## Polar metabolites in urine of 12-week-old germ-free mice

Urine was collected from female and male germ-free mice, which have no bacteria at all, and analysed by targeted HILIC LC-MS in negative mode. Metabolites were identified against a library of commercial standards. The mice ate an autoclaved plant-based chow.

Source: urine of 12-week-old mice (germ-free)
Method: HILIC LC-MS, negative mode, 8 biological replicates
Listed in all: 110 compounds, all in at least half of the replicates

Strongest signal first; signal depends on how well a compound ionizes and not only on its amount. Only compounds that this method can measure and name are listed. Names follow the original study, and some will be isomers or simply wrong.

Allantoin
Itaconic acid
Succinic acid
N-Acetylleucine
Taurine
Glutaric acid
Ketoleucine
Adipic acid
4-Acetamidobutanoic acid
Azelaic acid
2-Oxoglutaric acid
N-Acetylglutamic acid
Pyroglutamic acid
Uric acid
Uridine
Hippuric acid
Pimelic acid
N-Acetylalanine
Pantothenic acid
Alanine
N-Acetylserine
Suberic acid
N-Formylmethionine
Arabitol
Creatine
N-Acetylaspartic acid
trans-Aconitic acid
Glucose
Urocanic acid
Sorbitol
Glycerol 3-phosphate
3-Hydroxybutyric acid
Xanthine
N-Acetylmethionine
4-Hydroxybenzoic acid
Maleic acid
Coumaric acid
Glucuronic acid
Orotic acid
Gulonic acid gamma-lactone
Glutamine
Uracil
N-Acetylcysteine
Adenosine
Xanthosine
Asparagine
N-Acetylglucosamine
Deoxyuridine
3-Methylpyruvic acid
Gluconic acid
Pyridoxal
Fucose
Inosine
Ophthalmic acid
Thymidine
Indoxyl sulfate
Arginine
Hypoxanthine
Shikimic acid
3-(2-Hydroxyphenyl)propanoic acid
Guanosine
Threonine
Cytidine
Adenine
Indolepyruvic acid
Glucosamine
N-Acetylphenylalanine
Histidine
2,6-Diaminoheptanedioic acid
4-Hydroxyproline
Glutamic acid
Cystathionine
6-Hydroxynicotinic acid
Indoleacetic acid
Pterin
N-Methylglutamic acid
Riboflavin
2-Aminoethylphosphonic acid
Trehalose
3-Dehydroshikimic acid
Quinaldic acid
Serine
Glucosamine 6-phosphate
Guanidinosuccinic acid
Methionine
N-Acetyllysine
Guanine
Carnosine
Anserine
Glucose 1-phosphate
Anthranilic acid
Phosphoethanolamine
Citrulline
Tyrosine
Deoxycytidine
N-Acetyltryptophan
Aspartic acid
Ribose
Ornithine
Lysine
Glutathione
Nicotinic acid
5-Hydroxytryptophan
Raffinose
Stachyose
Dihydroxyacetone phosphate
dCMP
Leucine
Biotin
UMP

Allantoin ranks first. Unlike humans, mice keep an active urate oxidase that converts uric acid to allantoin, so allantoin is their main purine end product. Krebs-cycle intermediates such as succinic and 2-oxoglutaric acids rank high, along with N-acetylated amino acids.